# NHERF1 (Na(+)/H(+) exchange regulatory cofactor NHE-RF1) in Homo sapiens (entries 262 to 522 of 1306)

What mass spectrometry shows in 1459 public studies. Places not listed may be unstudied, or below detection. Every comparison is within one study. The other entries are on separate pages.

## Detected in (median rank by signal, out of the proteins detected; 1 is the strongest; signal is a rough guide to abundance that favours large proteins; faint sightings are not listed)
• SW1990 cells — #940 of 7000 (1 study)
• SW48 cells — #650 of 3400 (1 study)
• sputum — #480 of 1800 (3 studies, 210 to 620)
• HMC3 cells — #1000 of 8100 (2 studies, 800 to 1200)
• aortic smooth muscle cells — #820 of 5300 (1 study)
• GP2d cells — #900 of 6200 (1 study)
• bone marrow leukemic blasts — #530 of 2200 (1 study)
• visceral adipose tissue — #450 of 1600 (1 study)
• iPSC-derived cardiomyocyte differentiation culture — #750 of 4400 (1 study)
• leukocytes — #340 of 880 (1 study)
• SaOS-2 cells — #850 of 5400 (2 studies, 750 to 940)
• TEX cells — #960 of 6800 (1 study)
• SW480 and SW620 cells — #710 of 3700 (1 study)
• SNU-475 cells — #380 of 1000 (1 study)
• BT-20 cells — #910 of 6000 (2 studies, 820 to 1000)
• frontal cortex — #700 of 3500 (6 studies, 320 to 1000)
• COR-L24 cells — #1100 of 8500 (1 study)
• occipital cortex — #740 of 3800 (1 study)
• liver metastasis — #1000 of 7000 (1 study)
• tonsil — #720 of 3600 (2 studies, 640 to 800)
• SW1463 cells — #1100 of 8600 (1 study)
• telencephalic organoids — #920 of 5900 (1 study)
• olfactory bulb — #660 of 3000 (2 studies, 420 to 910)
• IGROV1 cells — #870 of 5200 (1 study)
• embryoid bodies — #1000 of 7200 (1 study)
• HL-60 cells — #820 of 4600 (6 studies, 400 to 1000)
• colorectal cancer organoids — #820 of 4600 (4 studies, 540 to 1200)
• Huh7 cells (Homo sapiens with Zika virus) — #520 of 1800 (1 study)
• peripheral blood leukemia cells — #910 of 5600 (3 studies, 880 to 1200)
• podocytes — #630 of 2700 (2 studies, 590 to 660)
• SD-1 cells — #920 of 5700 (1 study)
• iPSC-derived macrophages — #890 of 5300 (3 studies, 620 to 1700)
• SW620 cells — #870 of 5000 (6 studies, 590 to 1000)
• trophoblast stem cells — #890 of 5200 (2 studies, 680 to 1100)
• A1847 cells — #820 of 4400 (1 study)
• MFM223 and MDA-MB-231 cells — #1000 of 6900 (1 study)
• vagina (microbial community with Homo sapiens) — #280 of 520 (1 study)
• melanoma tumor — #650 of 2700 (1 study)
• lung tumor — #940 of 5700 (4 studies, 610 to 1200)
• NLF cells — #750 of 3600 (1 study)
• pericytes (Homo sapiens with Human immunodeficiency virus 1 with Severe acute respiratory syndrome coronavirus 2) — #1000 of 6500 (1 study)
• low-grade serous ovarian carcinoma cell lines — #940 of 5500 (1 study)
• 1321N1 cells — #1300 of 11000 (1 study)
• lung adenocarcinoma cells — #1100 of 7100 (2 studies, 780 to 1400)
• dentate gyrus — #890 of 4900 (1 study)
• retina — #820 of 4100 (2 studies, 790 to 850)
• KGN cells — #840 of 4200 (2 studies, 220 to 1500)
• ovarian tumor — #1100 of 7300 (3 studies, 720 to 1400)
• prostate cancer organoids — #1100 of 7100 (1 study)
• saliva — #370 of 820 (7 studies, 220 to 620)
• naive B cells — #550 of 1800 (1 study)
• liver spheroids — #790 of 3700 (2 studies, 690 to 880)
• 293T cells — #1100 of 7600 (1 study)
• pancreatic islets — #890 of 4700 (3 studies, 460 to 1300)
• amygdala — #540 of 1700 (1 study)
• H1299 cells — #1100 of 7300 (3 studies, 1000 to 1800)
• pancreatic stellate cells — #860 of 4200 (1 study)
• 293T cells (Homo sapiens with Severe acute respiratory syndrome coronavirus 2) — #1200 of 7600 (1 study)
• KBM-7 cells — #1100 of 7500 (1 study)
• pancreatic tumor — #940 of 5100 (4 studies, 850 to 3000)
• Huh7 cells (Homo sapiens with Poliovirus) — #560 of 1800 (1 study)
• bile — #600 of 2000 (2 studies, 440 to 760)
• DLD-1 cells — #830 of 3800 (9 studies, middle half 740 to 1000)
• A549 cells (Homo sapiens with Influenza A virus) — #1100 of 7100 (4 studies, 770 to 1900)
• OV81.2 cells — #1100 of 7200 (1 study)
• OCI-Ly1 cells — #1200 of 7900 (1 study)
• melanoma — #1200 of 7300 (3 studies, 1000 to 1500)
• SCC61 cells — #780 of 3300 (1 study)
• GSC456 glioblastoma stem cells — #1100 of 7000 (1 study)
• CHME3 cells — #840 of 3800 (1 study)
• MEL202 R625G-DEG cells — #1200 of 7900 (1 study)
• A549 cells — #1100 of 6200 (31 studies, middle half 840 to 1300)
• AGS cells — #1000 of 5300 (3 studies, 800 to 1900)
• HPAC cells — #680 of 2400 (3 studies, 470 to 770)
• ChiPS4 cells — #860 of 3900 (1 study)
• chronic lymphocytic leukemia cells — #860 of 3800 (3 studies, 640 to 1100)
• cartilage chondrocytes — #770 of 3100 (1 study)
• Huh7 cells (Homo sapiens with Dengue virus) — #590 of 1800 (1 study)
• SNU-423 cells — #1100 of 6600 (1 study)
• NUGC-4 cells — #670 of 2300 (1 study)
• A2780 cells — #1100 of 6100 (4 studies, 740 to 1200)
• EBC-1 cells — #980 of 5000 (2 studies, 730 to 1200)
• bone marrow plasma cells — #980 of 4900 (2 studies, 740 to 1200)
• embryo — #480 of 1200 (1 study)
• meningioma — #300 of 450 (1 study)
• ovarian clear cell carcinoma cells — #1100 of 6100 (1 study)
• prostate tumor orthograft (Homo sapiens with Mus musculus) — #720 of 2700 (1 study)
• left atrium — #1000 of 5300 (1 study)
• HEK293 Flp-In cells — #1300 of 8400 (1 study)
• RPE1 cells — #870 of 3800 (4 studies, 850 to 1200)
• pancreatic ductal adenocarcinoma xenograft (Homo sapiens with Mus musculus) — #760 of 2800 (1 study)
• alveolar type 2 epithelial cells — #730 of 2600 (1 study)
• 1BR3-hTERT cells — #1200 of 7400 (1 study)
• 786-O cells — #670 of 2200 (1 study)
• colorectal adenoma — #1000 of 5200 (2 studies, 960 to 1100)
• iPSC-derived microglia — #1200 of 6500 (3 studies, 650 to 1900)
• epidermis of skin equivalent — #880 of 3700 (1 study)
• placenta — #660 of 2100 (2 studies, 370 to 950)
• bone marrow — #900 of 3800 (2 studies, 880 to 920)
• iPSC-derived cardiac cells — #1200 of 6800 (1 study)
• synovial membrane — #1200 of 7000 (1 study)
• LNCaP cells — #1000 of 5000 (8 studies, middle half 690 to 1600)
• A431 cells — #1100 of 6200 (4 studies, 920 to 1300)
• pluripotent stem cells — #1100 of 5600 (1 study)
• iPSC-derived podocytes — #860 of 3400 (1 study)
• EA.hy926 cells — #1300 of 7900 (2 studies, 970 to 1700)
• LS174T cells — #1000 of 4700 (2 studies, 450 to 1600)
• DAOY cells — #1100 of 5900 (2 studies, 1100 to 1200)
• Flp-In 293 cells — #1300 of 7700 (1 study)
• lung airway cells — #570 of 1500 (1 study)
• Ishikawa cells — #1100 of 5400 (2 studies, 690 to 1500)
• bladder cancer cell lines — #1000 of 4900 (1 study)
• NIH:OVCAR-3 cells — #1000 of 4900 (1 study)
• glioma stem cells — #1300 of 7000 (3 studies, 990 to 1400)
• liver — #1000 of 4700 (21 studies, middle half 720 to 1400)
• NCI-H1975 cells — #1100 of 5500 (2 studies, 970 to 1300)
• hepatocytes — #900 of 3500 (7 studies, 650 to 1400)
• NBL-S cells — #940 of 3900 (1 study)
• T24 cells — #1000 of 4400 (4 studies, 550 to 1100)
• inner limiting membrane — #390 of 670 (1 study)
• iPSC-derived midbrain progenitor cells — #1200 of 6700 (1 study)
• pancreatic β-like cell spheroids — #740 of 2400 (1 study)
• tumor interstitial fluid — #720 of 2200 (1 study)
• iPSC-derived cardiomyocytes — #1200 of 6400 (4 studies, 180 to 2100)
• iPSC-derived astrocytes (Homo sapiens with JC polyomavirus) — #1300 of 7600 (1 study)
• MOLM-13 cells — #1100 of 4800 (4 studies, 500 to 1600)
• pancreatic cancer cells — #1200 of 6300 (3 studies, 780 to 2400)
• Panc-1 cells — #1100 of 5600 (8 studies, middle half 1000 to 1400)
• RS4;11 cells — #1200 of 5800 (1 study)
• pancreas — #920 of 3600 (6 studies, 350 to 1300)
• HFE145 cells — #760 of 2400 (1 study)
• Flp-In T-REx 293 cells — #1400 of 8300 (1 study)
• HD-MB03 cells — #1000 of 4300 (2 studies, 840 to 1200)
• MKN cells — #740 of 2200 (1 study)
• sperm — #1000 of 4000 (7 studies, 670 to 3100)
• colon — #1000 of 4400 (7 studies, 400 to 1400)
• blood serum — #580 of 1300 (1 study)
• OECM-1 cells — #1300 of 6700 (1 study)
• epithelium overlying fibroblastic foci — #790 of 2500 (1 study)
• OVCAR-8 cells — #1200 of 6000 (3 studies, 670 to 1500)
• lateral ganglionic eminence — #440 of 770 (1 study)
• U2OS cells — #1100 of 5000 (19 studies, middle half 1000 to 1800)
• RPMI-8226 cells — #1200 of 6200 (2 studies)
• saliva (microbial community with Homo sapiens) — #530 of 1100 (1 study)
• synovial fibroblasts — #1000 of 4100 (2 studies, 170 to 1900)
• BJ-5ta cells — #1300 of 6400 (1 study)
• cerebellar white matter — #480 of 890 (1 study)
• urine — #750 of 2200 (5 studies, 520 to 840)
• rectal cancer — #1000 of 4000 (1 study)
• dorsal subventricular zone — #440 of 770 (1 study)
• cultured cancer cells — #1500 of 8300 (1 study)
• SEM cells — #1400 of 8100 (1 study)
• PNT1A cells — #1200 of 5300 (1 study)
• frontal lobe — #870 of 3000 (1 study)
• PL45 cells — #800 of 2500 (1 study)
• GAMG cells — #1300 of 7000 (2 studies, 1300 to 1400)
• HFFF2 cells (Homo sapiens with Human betaherpesvirus 5) — #1300 of 6800 (1 study)
• hepatocyte spheroids — #920 of 3200 (3 studies, 840 to 1000)
• cholangiocytes — #1400 of 7500 (1 study)
• low-density neutrophils — #930 of 3200 (1 study)
• T-REx-293 cells — #1400 of 7100 (2 studies, 1300 to 1500)
• prostate — #830 of 2500 (3 studies, 290 to 1000)
• cultured breast cell line — #1400 of 6900 (1 study)
• RT-112 cells — #840 of 2600 (2 studies, 570 to 1100)
• SKOV3-IP1 cells — #1300 of 6300 (1 study)
• 2102Ep cells — #940 of 3200 (1 study)
• A549 cells (Homo sapiens with Simian adenovirus Y25 with Severe acute respiratory syndrome coronavirus 2) — #1300 of 6400 (1 study)
• brainstem — #1000 of 4000 (1 study)
• NCM460 cells — #610 of 1300 (1 study)
• articular chondrocytes — #1400 of 7200 (1 study)
• medulloblastoma tumor — #1500 of 8300 (1 study)
• HEK293T cells — #1200 of 5300 (46 studies, middle half 1000 to 1700)
• prostate cancer cells — #1400 of 7100 (3 studies, 1100 to 2100)
• MIA PaCa-2 cells — #1200 of 5100 (13 studies, middle half 1000 to 1800)
• KYSE-270 cells — #1500 of 8300 (1 study)
• chorionic villus — #440 of 680 (1 study)
• epiretinal membrane — #580 of 1200 (1 study)
• A431/CCKBR cells — #1000 of 3500 (1 study)
• SUIT-2 cells — #810 of 2300 (2 studies, 700 to 930)
• AC16 cells — #1400 of 6500 (2 studies, 1200 to 1500)
• stem cell-derived cardiomyocyte aggregates — #1100 of 4000 (1 study)
• BT-549 cells — #1300 of 6100 (2 studies, 1300 to 1400)
• dermal microvascular endothelial cells — #1400 of 6700 (2 studies, 1200 to 1600)
• SQ20B cells — #980 of 3200 (1 study)
• astrocytes — #1100 of 4000 (3 studies, 800 to 2300)
• colon mucosa — #1100 of 3700 (4 studies, 640 to 1200)
• A549-ACE2 cells (Homo sapiens with Severe acute respiratory syndrome coronavirus 2) — #1300 of 5700 (3 studies, 410 to 1500)
• A549-ACE2 cells — #1300 of 5700 (3 studies, 430 to 1500)
• gastric tumor tissue immune cells — #700 of 1600 (1 study)
• MUTZ-3 cells — #1100 of 4200 (1 study)
• glioblastoma — #950 of 2900 (6 studies, 240 to 2400)
• Ewing sarcoma cells — #1500 of 7300 (1 study)
• Merkel cell carcinoma xenograft tumor (Homo sapiens with Mus musculus) — #1800 of 11000 (1 study)
• HCCLM3 cells — #1300 of 5800 (1 study)
• pericytes — #1400 of 6500 (1 study)
• HFE cells — #720 of 1700 (1 study)
• neural stem cells — #1600 of 8400 (2 studies, 1100 to 2100)
• ascending colon — #840 of 2300 (1 study)
• thyroid gland — #1100 of 4000 (3 studies, 810 to 1300)
• HAP1 cells — #1500 of 7000 (12 studies, middle half 1300 to 1600)
• K562 cells — #1400 of 5900 (21 studies, middle half 1200 to 1700)
• urothelial cells — #1600 of 7500 (1 study)
• NT2-D1 cells — #1200 of 4800 (1 study)
• upper respiratory tract swabs (Homo sapiens with Severe acute respiratory syndrome coronavirus 2) — #620 of 1200 (1 study)
• breast lobules — #540 of 900 (1 study)
• urothelial cells (Homo sapiens with BK polyomavirus) — #1600 of 7500 (1 study)
• epidermis — #860 of 2300 (3 studies, 230 to 1300)
• bone marrow mesenchymal stem cells — #1200 of 4400 (2 studies, 1100 to 1200)
• CD34+ bone marrow cells — #1200 of 4100 (1 study)
• HBEC3-KT cells — #1200 of 4600 (1 study)
• urothelial tumoroids — #1100 of 3800 (1 study)
• HMEC-1 cells — #1000 of 3300 (1 study)
• ACH-3P cells — #920 of 2600 (1 study)
• temporal lobe — #1100 of 3800 (1 study)
• osteosarcoma cells — #1500 of 7100 (1 study)
• RC-K8 cells — #1600 of 7800 (1 study)
• monocyte-derived dendritic cells — #840 of 2100 (1 study)
• SH-SY5Y cells — #1600 of 7300 (14 studies, middle half 1100 to 1900)
• neuroblastoma cells — #1100 of 3800 (1 study)
• WM-266-4 cells — #910 of 2500 (1 study)
• colon submucosa/wall — #1000 of 3000 (1 study)
• N/TERT keratinocytes — #1300 of 4700 (1 study)
• RERF-LC-KJ cells — #1000 of 3300 (1 study)
• high-grade glioma — #1100 of 3500 (2 studies, 920 to 1200)
• HEK293A cells — #1200 of 4400 (1 study)
• hippocampal graft (Homo sapiens with Mus musculus) — #1600 of 7600 (1 study)
• urothelial tumor cells — #1100 of 3700 (1 study)
• patient-derived tumoroids — #1500 of 6600 (1 study)
• neural progenitor cells — #1200 of 4000 (4 studies, 930 to 1700)
• 143B cells — #1300 of 4500 (1 study)
• valve interstitial cells — #1600 of 7600 (1 study)
• H460 cells — #1300 of 4800 (2 studies, 1000 to 1600)
• cerebral organoids — #1300 of 5100 (8 studies, middle half 1000 to 1400)
• SUP-T1 cells — #980 of 2700 (2 studies, 840 to 1100)
• A549 cells (Homo sapiens with Influenza B virus) — #1400 of 5300 (1 study)
• MCF10A cells — #1100 of 3400 (9 studies, middle half 830 to 1400)
• craniopharyngioma — #1100 of 3600 (1 study)
• MDA-MB-231 cells — #1200 of 4100 (36 studies, middle half 940 to 1500)
• proximal colon — #740 of 1600 (1 study)
• A375R cells — #1400 of 5600 (1 study)
• medial ganglionic eminence — #520 of 760 (1 study)
• K029A cells — #1500 of 6600 (1 study)
• placental villi (Homo sapiens with Zika virus) — #1100 of 3200 (1 study)
• NB1 cells — #1700 of 8300 (2 studies, 1300 to 2100)
• gingival fibroblasts (Homo sapiens with Human alphaherpesvirus 1) — #1400 of 5200 (1 study)
• PC-3 cells — #1400 of 5800 (10 studies, middle half 1300 to 1700)
• NCI-H23 cells — #1400 of 5400 (2 studies, 810 to 2000)
• RKO cells — #1400 of 5600 (8 studies, middle half 990 to 1900)
• medulloblastoma — #1700 of 7700 (2 studies, 1500 to 1900)
• HEK293 cells — #1500 of 5900 (47 studies, middle half 1100 to 1800)
• QBI-293 cells — #1600 of 7000 (1 study)
• acute myeloid leukemia cells — #1300 of 4300 (1 study)
• colorectal tumor — #1200 of 4000 (5 studies, 1000 to 1400)
• olfactory mucosa — #1100 of 3300 (1 study)
• THP-1 cells — #1400 of 5100 (15 studies, middle half 1100 to 1700)
• HFFF2 cells — #1600 of 6700 (1 study)
• KM12 cells — #1400 of 5500 (2 studies, 980 to 1900)
• ventricular zone — #990 of 2600 (1 study)
• LM3 cells — #1400 of 5300 (1 study)
• Hs 766T cells — #960 of 2400 (2 studies, 920 to 1000)
• lung — #1100 of 3400 (9 studies, middle half 720 to 1400)